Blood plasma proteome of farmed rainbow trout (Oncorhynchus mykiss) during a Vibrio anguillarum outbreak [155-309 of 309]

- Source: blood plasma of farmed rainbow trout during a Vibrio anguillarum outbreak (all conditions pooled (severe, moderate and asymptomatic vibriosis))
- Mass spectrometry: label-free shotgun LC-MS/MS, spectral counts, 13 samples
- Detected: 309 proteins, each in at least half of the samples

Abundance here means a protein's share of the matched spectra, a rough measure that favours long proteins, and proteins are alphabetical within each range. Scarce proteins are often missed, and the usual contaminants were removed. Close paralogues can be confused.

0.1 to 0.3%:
Gene	Protein
GSONMT00025517001	Differentially regulated trout protein 1
GSONMT00026795001	Laminin G domain-containing protein
GSONMT00034657001	LRRNT domain-containing protein
GSONMT00035390001	Macroglobulin domain-containing protein
GSONMT00053002001	Ig-like domain-containing protein

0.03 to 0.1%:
Gene	Name
GSONMT00000228001	Ig-like domain-containing protein
GSONMT00000279001	Peptidase S1 domain-containing protein
GSONMT00000586001	CaMKII_AD domain-containing protein
GSONMT00001792001	Properdin
GSONMT00002696001	C1q domain-containing protein
GSONMT00003300001	Vitellogenin domain-containing protein
GSONMT00003822001	Peptidase S1 domain-containing protein
GSONMT00003889001	Apolipoprotein M
GSONMT00004257001	Carbonic anhydrase
GSONMT00007929001	Apolipoprotein A-IV
GSONMT00009489001	Globin domain-containing protein
GSONMT00009520001	Fibrinogen C-terminal domain-containing protein
GSONMT00010099001	Fibrinogen C-terminal domain-containing protein
GSONMT00011170001	Glyceraldehyde-3-phosphate dehydrogenase
GSONMT00011807001	Apolipoprotein A-IV
GSONMT00013177001	Uncharacterized protein
GSONMT00013316001	Actin-depolymerizing factor
GSONMT00013635001	Ig-like domain-containing protein
GSONMT00014426001	Myb-like domain-containing protein
GSONMT00015840001	Ig-like domain-containing protein
GSONMT00017648001	Histone domain-containing protein
GSONMT00018332001	C1q domain-containing protein
GSONMT00018754001	Uncharacterized protein
GSONMT00018815001	Peptidase S1 domain-containing protein
GSONMT00019014001	CUB domain-containing protein
GSONMT00019018001	Peptidase S1 domain-containing protein
GSONMT00019455001	SMB domain-containing protein
GSONMT00019720001	Ig-like domain-containing protein
GSONMT00020213001	Alpha-1,4 glucan phosphorylase
GSONMT00021082001	lysozyme
GSONMT00021388001	SERPIN domain-containing protein
GSONMT00023367001	Alpha-amylase
GSONMT00023391001	Alpha-2-macroglobulin bait region domain-containing protein
GSONMT00024945001	Ig-like domain-containing protein
GSONMT00025518001	UPAR/Ly6 domain-containing protein
GSONMT00025806001	Alpha-2-macroglobulin-like
GSONMT00026924001	Cholesteryl ester transfer protein
GSONMT00027446001	Pentaxin
GSONMT00027468001	Cytosolic malate dehydrogenase
GSONMT00027710001	C1q domain-containing protein
GSONMT00029228001	Nucleoside diphosphate kinase
GSONMT00029541001	Peptidase S1 domain-containing protein
GSONMT00031001001	MG1 domain-containing protein
GSONMT00031688001	A2M_recep domain-containing protein
GSONMT00031888001	Ig-like domain-containing protein
GSONMT00032826001	Ig-like domain-containing protein
GSONMT00032907001	Ig-like domain-containing protein
GSONMT00035051001	Ig-like domain-containing protein
GSONMT00036382001	Ig-like domain-containing protein
GSONMT00037470001	Properdin
GSONMT00037471001	Uncharacterized protein
GSONMT00037945001	C1q domain-containing protein
GSONMT00038910001	Lipocln_cytosolic_FA-bd_dom domain-containing protein
GSONMT00038941001	Uncharacterized protein
GSONMT00038951001	C1q domain-containing protein
GSONMT00039369001	Apolipoprotein A-IV
GSONMT00041154001	Myoglobin
GSONMT00043152001	Parvalbumin
GSONMT00043517001	Ig-like domain-containing protein
GSONMT00045295001	Laminin G domain-containing protein
GSONMT00045585001	DUF1081 domain-containing protein
GSONMT00045718001	VWFA domain-containing protein
GSONMT00047884001	Anaphylatoxin-like domain-containing protein
GSONMT00051847001	Glutathione peroxidase
GSONMT00051902001	Vitellogenin domain-containing protein
GSONMT00052748001	Serpin domain-containing protein
GSONMT00053047001	Plastin-2
GSONMT00054300001	Immunoglobulin V-set domain-containing protein
GSONMT00055302001	Macrophage stimulating 1
GSONMT00055665001	Lipocln_cytosolic_FA-bd_dom domain-containing protein
GSONMT00056501001	Phosphoglycerate mutase
GSONMT00056891001	Sushi domain-containing protein
GSONMT00057235001	Lipocln_cytosolic_FA-bd_dom domain-containing protein
GSONMT00058278001	SERPIN domain-containing protein
GSONMT00060799001	Ig-like domain-containing protein
GSONMT00061491001	MG1 domain-containing protein
GSONMT00061493001	Sushi domain-containing protein
GSONMT00063095001	Ig-like domain-containing protein
GSONMT00063099001	Ig-like domain-containing protein
GSONMT00064360001	C-type lectin domain-containing protein
GSONMT00065215001	Lipocln_cytosolic_FA-bd_dom domain-containing protein
GSONMT00066261001	Phosphatidylcholine-sterol acyltransferase
GSONMT00067632001	ADF-H domain-containing protein
GSONMT00068092001	LRRCT domain-containing protein
GSONMT00068101001	Vitellogenin domain-containing protein
GSONMT00069048001	Apple domain-containing protein
GSONMT00069098001	Histone domain-containing protein
GSONMT00070499001	Complement component C7
GSONMT00071040001	CD44 antigen
GSONMT00071258001	L-lactate dehydrogenase
GSONMT00071670001	Lipocln_cytosolic_FA-bd_dom domain-containing protein
GSONMT00071962001	Apolipoprotein M
GSONMT00072402001	SERPIN domain-containing protein
GSONMT00073030001	Glucose-6-phosphate isomerase
GSONMT00073804001	SERPIN domain-containing protein
GSONMT00074462001	Ig-like domain-containing protein
GSONMT00076185001	Cystatin kininogen-type domain-containing protein
GSONMT00079506001	Cystatin LXN-type domain-containing protein
GSONMT00080479001	DUF1943 domain-containing protein
LOC100136193	14-3-3 domain-containing protein
LOC110534249	Histone H2A

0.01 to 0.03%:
Symbol	Description
GSONMT00000011001	A2M_N_2 domain-containing protein
GSONMT00004110001	Lipocln_cytosolic_FA-bd_dom domain-containing protein
GSONMT00005075001	TED_complement domain-containing protein
GSONMT00005881001	Fibronectin type-III domain-containing protein
GSONMT00006330001	FH2 domain-containing protein
GSONMT00006349001	Ig-like domain-containing protein
GSONMT00006782001	Uncharacterized protein
GSONMT00011427001	SMB domain-containing protein
GSONMT00015053001	Sushi domain-containing protein
GSONMT00016130001	2-phospho-D-glycerate hydro-lyase
GSONMT00018032001	Glutathione peroxidase
GSONMT00023592001	thioredoxin-dependent peroxiredoxin
GSONMT00023780001	TRANSKETOLASE_1 domain-containing protein
GSONMT00024047001	C-type lectin domain-containing protein
GSONMT00026026001	Tubulin beta chain
GSONMT00031642001	Uncharacterized protein
GSONMT00031822001	Ig-like domain-containing protein
GSONMT00032415001	RNAse_Pc domain-containing protein
GSONMT00032908001	Ig-like domain-containing protein
GSONMT00037024001	Uncharacterized protein
GSONMT00038288001	Fibulin-1
GSONMT00042335001	Ig-like domain-containing protein
GSONMT00044276001	ferroxidase
GSONMT00047883001	NTR domain-containing protein
GSONMT00048073001	Transketolase_C domain-containing protein
GSONMT00050265001	Peptidase S1 domain-containing protein
GSONMT00050438001	Uncharacterized protein
GSONMT00053008001	Ig-like domain-containing protein
GSONMT00058366001	LRRCT domain-containing protein
GSONMT00060331001	A2M domain-containing protein
GSONMT00064123001	Metalloendopeptidase
GSONMT00065810001	Elongation factor 1-alpha
GSONMT00067709001	Cytosol aminopeptidase domain-containing protein
GSONMT00070359001	Adenosylhomocysteinase
GSONMT00070827001	Tubulin beta chain
GSONMT00072989001	Thymosin beta
GSONMT00073488001	Sulfhydryl oxidase
GSONMT00076545001	SERPIN domain-containing protein
GSONMT00078473001	FERM domain-containing protein
GSONMT00078505001	Plastin-3
GSONMT00078591001	Fructose-bisphosphate aldolase
LOC110486352	Globin domain-containing protein
LOC110517409	Protein S100
RBP	Retinol-binding protein

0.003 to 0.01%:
Gene name	Name
GSONMT00003275001	Coagulation factor III
GSONMT00054689001	Transaldolase
GSONMT00055315001	Hexose-6-phosphate dehydrogenase (glucose 1-dehydrogenase)
GSONMT00077563001	Uncharacterized protein
GSONMT00082558001	2,3-bisphosphoglycerate 3-phosphatase